**PhIL1 interacting protein PIP3 (PF3D7_1430800), Plasmodium falciparum**

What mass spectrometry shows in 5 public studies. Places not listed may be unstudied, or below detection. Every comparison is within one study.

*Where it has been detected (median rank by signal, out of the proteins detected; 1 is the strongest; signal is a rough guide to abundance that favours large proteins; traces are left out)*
cultured cells; #62 of 4100 (1 study)
gametocytes; #300 of 4300 (1 study)
stage V gametocytes; #800 of 2300 (1 study)

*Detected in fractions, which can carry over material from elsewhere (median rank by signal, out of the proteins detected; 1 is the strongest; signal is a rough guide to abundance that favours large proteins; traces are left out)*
gametocytes, 45-60% sucrose fraction; #220 of 1700 (1 study)
gametocytes, 25-35% sucrose fraction; #260 of 1600 (1 study)

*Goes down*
GID2 knockout vs wild type — Plasmodium falciparum parasites in cultured human red blood cells, whole cell lysate — 1.6x (n=5)
GD1 knockout vs wild type, day 3 — Plasmodium falciparum gametocytes in cultured human red blood cells — 6.3x (n=5)
GD1 knockout vs wild type, day 5 — Plasmodium falciparum gametocytes in cultured human red blood cells — 5.5x (n=5)

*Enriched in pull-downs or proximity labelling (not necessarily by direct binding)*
SPM3-BirA*-GFP pull-down vs parental control pull-down — streptavidin pull-downs from Plasmodium falciparum 3D7-iGP stage III gametocytes grown in human erythrocytes — 2.1x (n=3)
Pfs230-FLAG pull-down vs wild-type (untagged) pull-down — anti-FLAG pull-downs from stage V gametocytes of Plasmodium falciparum NF54/iGP2 — 3.2x (n=3)